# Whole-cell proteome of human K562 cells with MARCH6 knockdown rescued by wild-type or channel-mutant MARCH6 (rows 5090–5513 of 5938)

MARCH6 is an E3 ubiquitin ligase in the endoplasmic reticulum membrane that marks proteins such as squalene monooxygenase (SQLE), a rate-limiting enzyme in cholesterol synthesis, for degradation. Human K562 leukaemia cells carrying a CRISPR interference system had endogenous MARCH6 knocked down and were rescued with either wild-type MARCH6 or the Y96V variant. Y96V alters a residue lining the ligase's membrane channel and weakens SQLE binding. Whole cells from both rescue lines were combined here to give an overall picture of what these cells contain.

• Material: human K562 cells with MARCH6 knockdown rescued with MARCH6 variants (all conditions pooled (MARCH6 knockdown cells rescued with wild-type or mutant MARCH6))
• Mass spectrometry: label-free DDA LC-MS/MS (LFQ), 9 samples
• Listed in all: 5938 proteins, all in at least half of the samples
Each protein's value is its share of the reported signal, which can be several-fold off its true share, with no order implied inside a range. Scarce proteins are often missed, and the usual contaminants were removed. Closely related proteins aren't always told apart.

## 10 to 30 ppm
symbol,protein
ABHD5,1-acylglycerol-3-phosphate O-acyltransferase ABHD5
ABITRAM,Protein Abitram
ABRAXAS1,BRCA1-A complex subunit Abraxas 1
ADAT3,Probable inactive tRNA-specific adenosine deaminase-like protein 3
AGPAT2,1-acyl-sn-glycerol-3-phosphate acyltransferase beta
ALKBH2,DNA oxidative demethylase ALKBH2
AP4E1,AP-4 complex subunit epsilon-1
ARHGEF12,Rho guanine nucleotide exchange factor 12
ATF7IP,Activating transcription factor 7-interacting protein 1
ATP23,Mitochondrial inner membrane protease ATP23 homolog
ATP2C1,Calcium-transporting ATPase type 2C member 1
B4GALT3,"Beta-1,4-galactosyltransferase 3"
BAP1,Ubiquitin carboxyl-terminal hydrolase BAP1
BCKDHB,"2-oxoisovalerate dehydrogenase subunit beta, mitochondrial"
BCKDK,Branched-chain alpha-ketoacid dehydrogenase kinase
BCL10,B-cell lymphoma/leukemia 10
BCL2L12,Bcl-2-like protein 12
BNIP2,BCL2/adenovirus E1B 19 kDa protein-interacting protein 2
BORCS5,BLOC-1-related complex subunit 5
BORCS6,BLOC-1-related complex subunit 6
BRF2,Transcription factor IIIB 50 kDa subunit
C4orf33,UPF0462 protein C4orf33
C6orf89,Bombesin receptor-activated protein C6orf89
C9orf40,Uncharacterized protein C9orf40
CAMSAP1,Calmodulin-regulated spectrin-associated protein 1
CASC3,Protein CASC3
CBX8,Chromobox protein homolog 8
CCDC117,Coiled-coil domain-containing protein 117
CCDC91,Coiled-coil domain-containing protein 91
CCNL2,Cyclin-L2
CDC6,Cell division control protein 6 homolog
CEBPZOS,Protein CEBPZOS
CHCHD4,Mitochondrial intermembrane space import and assembly protein 40
CHD2,Chromodomain-helicase-DNA-binding protein 2
CLCN7,H(+)/Cl(-) exchange transporter 7
CLK3,Dual specificity protein kinase CLK3
CLN6,Ceroid-lipofuscinosis neuronal protein 6
CPAP,Centrosomal P4.1-associated protein
CPED1,Cadherin-like and PC-esterase domain-containing protein 1
CTCFL,Transcriptional repressor CTCFL
CYBC1,Cytochrome b-245 chaperone 1
DCAF6,DDB1- and CUL4-associated factor 6
DENND4C,DENN domain-containing protein 4C
DHX34,Probable ATP-dependent RNA helicase DHX34
DIS3L,DIS3-like exonuclease 1
DIS3L2,DIS3-like exonuclease 2
DMTN,Dematin
DNAJC12,DnaJ homolog subfamily C member 12
DNMT3B,DNA (cytosine-5)-methyltransferase 3B
DVL2,Segment polarity protein dishevelled homolog DVL-2
DYM,Dymeclin
ECT2,Protein ECT2
EEF1A2,Elongation factor 1-alpha 2
EGLN1,Egl nine homolog 1
EHBP1,EH domain-binding protein 1
EHHADH,Peroxisomal bifunctional enzyme
EIF2AK1,Eukaryotic translation initiation factor 2-alpha kinase 1
EXD2,Exonuclease 3'-5' domain-containing protein 2
EXOC3L2,Exocyst complex component 3-like protein 2
FAHD2B,"Oxaloacetate tautomerase FAHD2B, mitochondrial"
FAM32A,Protein FAM32A
FCHO2,F-BAR domain only protein 2
FGF2,Fibroblast growth factor 2
FMC1/LUC7L2,Protein FMC1 homolog
FOXL2,Forkhead box protein L2
FOXP4,Forkhead box protein P4
GALNT1,Polypeptide N-acetylgalactosaminyltransferase 1
GEMIN8,Gem-associated protein 8
GIT2,ARF GTPase-activating protein GIT2
GLTP,Glycolipid transfer protein
GOLGA5,Golgin subfamily A member 5
GPCPD1,Glycerophosphocholine phosphodiesterase GPCPD1
HEATR5A,HEAT repeat-containing protein 5A
HELB,DNA helicase B
HIF1AN,Hypoxia-inducible factor 1-alpha inhibitor
HIP1,Huntingtin-interacting protein 1
HJURP,Holliday junction recognition protein
HSCB,Iron-sulfur cluster co-chaperone protein HscB
INO80C,INO80 complex subunit C
INTS10,Integrator complex subunit 10
INTS6,Integrator complex subunit 6
IPO13,Importin-13
KCTD9,BTB/POZ domain-containing protein KCTD9
KDM3A,Lysine-specific demethylase 3A
KLHL7,Kelch-like protein 7
KXD1,KxDL motif-containing protein 1
LAMB1,Laminin subunit beta-1
LMF2,Lipase maturation factor 2
LMO2,Rhombotin-2
LZTR1,Leucine-zipper-like transcriptional regulator 1
MACO1,Macoilin
MAN1A2,"Mannosyl-oligosaccharide 1,2-alpha-mannosidase IB"
MIB1,E3 ubiquitin-protein ligase MIB1
MICAL1,[F-actin]-monooxygenase MICAL1
MKRN1,E3 ubiquitin-protein ligase makorin-1
MMADHC,Cobalamin trafficking protein CblD
MRFAP1/MRFAP1L1,MORF4 family-associated protein 1
MSL1,Male-specific lethal 1 homolog
MSRA,Mitochondrial peptide methionine sulfoxide reductase
MTIF3,"Translation initiation factor IF-3, mitochondrial"
NAA11,N-alpha-acetyltransferase 11
NAA30,N-alpha-acetyltransferase 30
NAT14,Probable N-acetyltransferase 14
NCOA3,Nuclear receptor coactivator 3
NCOR2,Nuclear receptor corepressor 2
NEDD4L,E3 ubiquitin-protein ligase NEDD4-like
NEPRO,Nucleolus and neural progenitor protein
NFAT5,Nuclear factor of activated T-cells 5
NGRN,Neugrin
NMT2,Glycylpeptide N-tetradecanoyltransferase 2
NMU,Neuromedin-U
NT5C3B,7-methylguanosine phosphate-specific 5'-nucleotidase
NUDT15,Nucleotide triphosphate diphosphatase NUDT15
NUDT3,Diphosphoinositol polyphosphate phosphohydrolase 1
OMA1,"Metalloendopeptidase OMA1, mitochondrial"
OTUD4,OTU domain-containing protein 4
PDSS2,All trans-polyprenyl-diphosphate synthase PDSS2
PECR,Peroxisomal trans-2-enoyl-CoA reductase
PHF14,PHD finger protein 14
PIBF1,Progesterone-induced-blocking factor 1
PIGG,"GPI ethanolamine phosphate transferase 2, catalytic subunit"
PIK3CB,"Phosphatidylinositol 4,5-bisphosphate 3-kinase catalytic subunit beta isoform"
PNPLA4,Patatin-like phospholipase domain-containing protein 4
POGLUT1,Protein O-glucosyltransferase 1
POGLUT2,Protein O-glucosyltransferase 2
POLG,DNA polymerase subunit gamma-1
POLR2M,DNA-directed RNA polymerase II subunit GRINL1A
PTGFRN,Prostaglandin F2 receptor negative regulator
PTGR3,Prostaglandin reductase 3
PTPN9,Tyrosine-protein phosphatase non-receptor type 9
PUS10,tRNA pseudouridine synthase Pus10
R3HCC1,R3H and coiled-coil domain-containing protein 1
RAB12,Ras-related protein Rab-12
RABGEF1,Rab5 GDP/GTP exchange factor
RALGAPB,Ral GTPase-activating protein subunit beta
RB1CC1,RB1-inducible coiled-coil protein 1
RBIS,Ribosomal biogenesis factor
RC3H1,Roquin-1
RCCD1,RCC1 domain-containing protein 1
REL,Proto-oncogene c-Rel
RFK,Riboflavin kinase
RMI1,RecQ-mediated genome instability protein 1
RNF25,E3 ubiquitin-protein ligase RNF25
RP2,Protein XRP2
RTL8C/RTL8B,Retrotransposon Gag-like protein 8C
RUFY3,Protein RUFY3
RXRB,Retinoic acid receptor RXR-beta
S100A6,Protein S100-A6
SELENOS,Selenoprotein S
SEMA4C,Semaphorin-4C
SENP1,Sentrin-specific protease 1
SH3BP5L,SH3 domain-binding protein 5-like
SLC25A37,Mitoferrin-1
SLC30A9,"Proton-coupled zinc antiporter SLC30A9, mitochondrial"
SLC35E1,Solute carrier family 35 member E1
SLC5A3,Sodium/myo-inositol cotransporter
SLC6A6,Sodium- and chloride-dependent taurine transporter
SMDT1,"Essential MCU regulator, mitochondrial"
SMG1,Serine/threonine-protein kinase SMG1
SMG5,Nonsense-mediated mRNA decay factor SMG5
SNRNP48,U11/U12 small nuclear ribonucleoprotein 48 kDa protein
SOCS2,Suppressor of cytokine signaling 2
SPATS2,Spermatogenesis-associated serine-rich protein 2
SRCAP,Helicase SRCAP
SREBF1,Sterol regulatory element-binding protein 1
STK11,Serine/threonine-protein kinase STK11
SUOX,"Sulfite oxidase, mitochondrial"
TAB2,TGF-beta-activated kinase 1 and MAP3K7-binding protein 2
TANGO2,Transport and Golgi organization protein 2 homolog
TBC1D4,TBC1 domain family member 4
TBL1X/TBL1Y,F-box-like/WD repeat-containing protein TBL1X
TCAF2,TRPM8 channel-associated factor 2
TDRKH,Tudor and KH domain-containing protein
TENT2,Poly(A) RNA polymerase GLD2
TFAP4,Transcription factor AP-4
TGFBRAP1,Transforming growth factor-beta receptor-associated protein 1
THAP11,THAP domain-containing protein 11
THEM6,Protein THEM6
TMC6,Transmembrane channel-like protein 6
TMEM30A,Cell cycle control protein 50A
TNFRSF10B,Tumor necrosis factor receptor superfamily member 10B
TNIP1,TNFAIP3-interacting protein 1
TOP3A,DNA topoisomerase 3-alpha
TOR2A,Torsin-2A
TRIM32,E3 ubiquitin-protein ligase TRIM32
TTC21B,Tetratricopeptide repeat protein 21B
TUBE1,Tubulin epsilon chain
TXNDC15,Thioredoxin domain-containing protein 15
UBIAD1,UbiA prenyltransferase domain-containing protein 1
USP20,Ubiquitin carboxyl-terminal hydrolase 20
USP28,Ubiquitin carboxyl-terminal hydrolase 28
USP36,Ubiquitin carboxyl-terminal hydrolase 36
VAV1,Proto-oncogene vav
VEZF1,Vascular endothelial zinc finger 1
VPS13A,Intermembrane lipid transfer protein VPS13A
VTI1A,Vesicle transport through interaction with t-SNAREs homolog 1A
VWA8,von Willebrand factor A domain-containing protein 8
WDR37,WD repeat-containing protein 37
YAE1,Protein YAE1 homolog
ZBED1,E3 SUMO-protein ligase ZBED1
ZBTB21,Zinc finger and BTB domain-containing protein 21
ZFAND2B,AN1-type zinc finger protein 2B
ZFPM1,Zinc finger protein ZFPM1
ZFYVE1,Zinc finger FYVE domain-containing protein 1
ZNF22,Zinc finger protein 22
ZNF460,Zinc finger protein 460

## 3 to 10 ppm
gene name,protein
ACAD10,Acyl-CoA dehydrogenase family member 10
ACTMAP,Actin maturation protease
ADAM17,Disintegrin and metalloproteinase domain-containing protein 17
AFTPH,Aftiphilin
ALAS1,"5-aminolevulinate synthase, non-specific, mitochondrial"
ALDH1L2,Mitochondrial 10-formyltetrahydrofolate dehydrogenase
ALKBH3,Alpha-ketoglutarate-dependent dioxygenase alkB homolog 3
ALMS1,Centrosome-associated protein ALMS1
AMD1,S-adenosylmethionine decarboxylase proenzyme
ANKRD27,Ankyrin repeat domain-containing protein 27
ANKRD49,Ankyrin repeat domain-containing protein 49
AP5B1,AP-5 complex subunit beta-1
APOBR,Apolipoprotein B receptor
ARHGAP11A,Rho GTPase-activating protein 11A
ARHGAP21,Rho GTPase-activating protein 21
ASB6,Ankyrin repeat and SOCS box protein 6
ATF6,Cyclic AMP-dependent transcription factor ATF-6 alpha
ATPAF2,ATP synthase mitochondrial F1 complex assembly factor 2
ATRX,Transcriptional regulator ATRX
BACH1,Transcription regulator protein BACH1
BTBD1,BTB/POZ domain-containing protein 1
C14orf119,Uncharacterized protein C14orf119
CCDC138,Coiled-coil domain-containing protein 138
CCDC174,Coiled-coil domain-containing protein 174
CDK8,Cyclin-dependent kinase 8
CENPO,Centromere protein O
CEP131,Centrosomal protein of 131 kDa
CEP135,Centrosomal protein of 135 kDa
CHCHD5,Coiled-coil-helix-coiled-coil-helix domain-containing protein 5
CNNM3,Metal transporter CNNM3
CNOT6L,CCR4-NOT transcription complex subunit 6-like
CNOT8,CCR4-NOT transcription complex subunit 8
COMMD1,COMM domain-containing protein 1
COQ8B,"Atypical kinase COQ8B, mitochondrial"
CRACR2A,EF-hand calcium-binding domain-containing protein 4B
CRTC3,CREB-regulated transcription coactivator 3
CRYAB,Alpha-crystallin B chain
CTNNBIP1,Beta-catenin-interacting protein 1
DDX12P/DDX11L8,Putative ATP-dependent DNA helicase DDX12
DDX59,Probable ATP-dependent RNA helicase DDX59
DERA,Deoxyribose-phosphate aldolase
DHDDS,Dehydrodolichyl diphosphate synthase complex subunit DHDDS
DNMBP,Dynamin-binding protein
DOK3,Docking protein 3
DPCD,Protein DPCD
DUS2,tRNA-dihydrouridine(20) synthase [NAD(P)+]-like
DUSP11,RNA/RNP complex-1-interacting phosphatase
EEF1AKMT1,EEF1A lysine methyltransferase 1
EEF1AKMT2,EEF1A lysine methyltransferase 2
EIF2AK4,eIF-2-alpha kinase GCN2
ENOSF1,Mitochondrial enolase superfamily member 1
ERCC5,DNA excision repair protein ERCC-5
ERG28,Ergosterol biosynthetic protein 28 homolog
ERGIC2,Endoplasmic reticulum-Golgi intermediate compartment protein 2
ETHE1,"Persulfide dioxygenase ETHE1, mitochondrial"
EXO1,Exonuclease 1
EXT2,Exostosin-2
F13A1,Coagulation factor XIII A chain
FAAP100,Fanconi anemia core complex-associated protein 100
FADS3,Fatty acid desaturase 3
FAM76A,Protein FAM76A
FAM89A,Protein FAM89A
FAM8A1,Protein FAM8A1
FANCG,Fanconi anemia group G protein
FBRS,Probable fibrosin-1
FBXO3,F-box only protein 3
FBXO38,F-box only protein 38
FBXO45,F-box/SPRY domain-containing protein 1
FBXW11,F-box/WD repeat-containing protein 11
FGFR1OP2,FGFR1 oncogene partner 2
FKBP14,Peptidyl-prolyl cis-trans isomerase FKBP14
FLVCR1,Choline/ethanolamine transporter FLVCR1
FOXJ3,Forkhead box protein J3
GFER,FAD-linked sulfhydryl oxidase ALR
GLB1L2,Beta-galactosidase-1-like protein 2
GOLM2,Protein GOLM2
GPALPP1,GPALPP motifs-containing protein 1
GPAT3,Glycerol-3-phosphate acyltransferase 3
GPBP1,Vasculin
GPR107,Protein GPR107
GPRIN1,G protein-regulated inducer of neurite outgrowth 1
GSTT1,Glutathione S-transferase theta-1
GULP1,PTB domain-containing engulfment adapter protein 1
H7C0C1,"ATP synthase peripheral stalk subunit OSCP, mitochondrial"
HDAC8,Histone deacetylase 8
HMBOX1,Homeobox-containing protein 1
HMX3,Homeobox protein HMX3
ICE1,Little elongation complex subunit 1
ID1,DNA-binding protein inhibitor ID-1
IL18,Interleukin-18
ING3,Inhibitor of growth protein 3
INO80E,INO80 complex subunit E
ITGAV,Integrin alpha-V
ITGB3BP,Centromere protein R
ITPK1,Inositol-tetrakisphosphate 1-kinase
ITPRIP,"Inositol 1,4,5-trisphosphate receptor-interacting protein"
KBTBD2,Kelch repeat and BTB domain-containing protein 2
KIAA0319L,Dyslexia-associated protein KIAA0319-like protein
KIF3A,Kinesin-like protein KIF3A
KLHL11,Kelch-like protein 11
KLHL8,Kelch-like protein 8
LACTB,"Serine beta-lactamase-like protein LACTB, mitochondrial"
LRRC20,Leucine-rich repeat-containing protein 20
LRRC8A,Volume-regulated anion channel subunit LRRC8A
MAP2K3,Dual specificity mitogen-activated protein kinase kinase 3
MAPK6,Mitogen-activated protein kinase 6
MCM8,DNA helicase MCM8
MCUB,"Calcium uniporter regulatory subunit MCUb, mitochondrial"
MED13L,Mediator of RNA polymerase II transcription subunit 13-like
METTL9,Protein-L-histidine N-pros-methyltransferase
MITF,Microphthalmia-associated transcription factor
MT1X/MT1G/MT2A/…,Metallothionein-1X
MTRF1,"Peptide chain release factor 1, mitochondrial"
MTSS2,Protein MTSS 2
NAGLU,Alpha-N-acetylglucosaminidase
NCEH1,Neutral cholesterol ester hydrolase 1
NKAPD1,Uncharacterized protein NKAPD1
NKIRAS2,NF-kappa-B inhibitor-interacting Ras-like protein 2
NPAT,Protein NPAT
OCRL,Inositol polyphosphate 5-phosphatase OCRL
ODF2,Outer dense fiber protein 2
OFD1,Centriole and centriolar satellite protein OFD1
OSBPL11,Oxysterol-binding protein-related protein 11
OVCA2,Esterase OVCA2
PAN2,PAN2-PAN3 deadenylation complex catalytic subunit PAN2
PCIF1,mRNA (2'-O-methyladenosine-N(6)-)-methyltransferase
PDCD7,Programmed cell death protein 7
PDSS1,All trans-polyprenyl-diphosphate synthase PDSS1
PGK2,Phosphoglycerate kinase 2
PHF23,PHD finger protein 23
PHLPP1,PH domain leucine-rich repeat-containing protein phosphatase 1
PIGH,Phosphatidylinositol N-acetylglucosaminyltransferase subunit H
PIPSL,Putative PIP5K1A and PSMD4-like protein
PLCB2,"1-phosphatidylinositol 4,5-bisphosphate phosphodiesterase beta-2"
PMS1,PMS1 protein homolog 1
POLR2F,"DNA-directed RNA polymerases I, II, and III subunit RPABC2"
PPCS,Phosphopantothenate--cysteine ligase
PPP1R35,Protein phosphatase 1 regulatory subunit 35
PRRC2B,Protein PRRC2B
PRTFDC1,Phosphoribosyltransferase domain-containing protein 1
PRXL2B,Prostamide/prostaglandin F synthase
PTRH1,Peptidyl-tRNA hydrolase
RABGAP1L,Rab GTPase-activating protein 1-like
RAD1,Cell cycle checkpoint protein RAD1
RAD54L2,Helicase ARIP4
RAI14,Ankycorbin
RASA1,Ras GTPase-activating protein 1
RASA3,Ras GTPase-activating protein 3
RASSF5,Ras association domain-containing protein 5
RASSF7,Ras association domain-containing protein 7
RBCK1,RanBP-type and C3HC4-type zinc finger-containing protein 1
RBSN,Rabenosyn-5
RCN1,Reticulocalbin-1
RIOX1,Ribosomal oxygenase 1
RNPC3,RNA-binding region-containing protein 3
RPP21,Ribonuclease P protein subunit p21
S100A1,Protein S100-A1
SALL2,Sal-like protein 2
SDR39U1,Epimerase family protein SDR39U1
SELENOH,Selenoprotein H
SENP2,Sentrin-specific protease 2
SEPSECS,O-phosphoseryl-tRNA(Sec) selenium transferase
SERINC1,Serine incorporator 1
SGPL1,Sphingosine-1-phosphate lyase 1
SLC30A5,Proton-coupled zinc antiporter SLC30A5
SLC35B1,Solute carrier family 35 member B1
SLC44A2,Choline transporter-like protein 2
SLC7A6,Y+L amino acid transporter 2
SMIM8,Small integral membrane protein 8
SMTN,Smoothelin
SNX33,Sorting nexin-33
SORBS1,Sorbin and SH3 domain-containing protein 1
SPATS2L,SPATS2-like protein
SREK1IP1,Protein SREK1IP1
SRXN1,Sulfiredoxin-1
ST3GAL2,"CMP-N-acetylneuraminate-beta-galactosamide-alpha-2,3-sialyltransferase 2"
ST6GAL1,"Beta-galactoside alpha-2,6-sialyltransferase 1"
STX10,Syntaxin-10
SVBP,Small vasohibin-binding protein
SYS1,Protein SYS1 homolog
TAF5L,TAF5-like RNA polymerase II p300/CBP-associated factor-associated factor 65 kDa subunit 5L
TAPT1,Transmembrane anterior posterior transformation protein 1 homolog
TBC1D9B,TBC1 domain family member 9B
TCF20,Transcription factor 20
TCF25,Ribosome quality control complex subunit TCF25
TCP11L1,T-complex protein 11-like protein 1
TLK1,Serine/threonine-protein kinase tousled-like 1
TMEM126B,"Complex I assembly factor TMEM126B, mitochondrial"
TMEM141,Transmembrane protein 141
TMEM35B,Transmembrane protein 35B
TMEM65,Transmembrane protein 65
TMF1,TATA element modulatory factor
TNRC6B,Trinucleotide repeat-containing gene 6B protein
TRIM38,E3 ubiquitin-protein ligase TRIM38
TRMT13,tRNA:m(4)X modification enzyme TRM13 homolog
TRMT61B,"tRNA (adenine(58)-N(1))-methyltransferase, mitochondrial"
TRPC4AP,Short transient receptor potential channel 4-associated protein
TRPT1,tRNA 2'-phosphotransferase 1
TTC7B,Tetratricopeptide repeat protein 7B
UBE2J2,Ubiquitin-conjugating enzyme E2 J2
UPRT,Uracil phosphoribosyltransferase homolog
USP1,Ubiquitin carboxyl-terminal hydrolase 1
USP33,Ubiquitin carboxyl-terminal hydrolase 33
USP4,Ubiquitin carboxyl-terminal hydrolase 4
USP42,Ubiquitin carboxyl-terminal hydrolase 42
VIPAS39,Spermatogenesis-defective protein 39 homolog
WDR13,WD repeat-containing protein 13
WDR24,GATOR2 complex protein WDR24
WDR7,WD repeat-containing protein 7
WDR81,WD repeat-containing protein 81
WDR83,WD repeat domain-containing protein 83
WDSUB1,"WD repeat, SAM and U-box domain-containing protein 1"
WRAP53,Telomerase Cajal body protein 1
WWP2,NEDD4-like E3 ubiquitin-protein ligase WWP2
ZCCHC7,Zinc finger CCHC domain-containing protein 7
ZFP36L2,mRNA decay activator protein ZFP36L2
ZMYM2,Zinc finger MYM-type protein 2
ZNF146,Zinc finger protein OZF